## FAF1 (Fas associated factor 1), Chlorocebus sabaeus

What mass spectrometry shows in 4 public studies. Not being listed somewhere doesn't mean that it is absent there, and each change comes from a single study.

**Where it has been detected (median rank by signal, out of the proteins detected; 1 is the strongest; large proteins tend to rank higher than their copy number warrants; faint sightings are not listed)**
COS-7 cells — #2000 of 7900 (1 study)
Vero E6 cells — #1900 of 5100 (2 studies, 1800 to 1900)
Vero E6 cells (Chlorocebus sabaeus with Severe acute respiratory syndrome coronavirus 2) — #2300 of 4400 (3 studies, 1700 to 3000)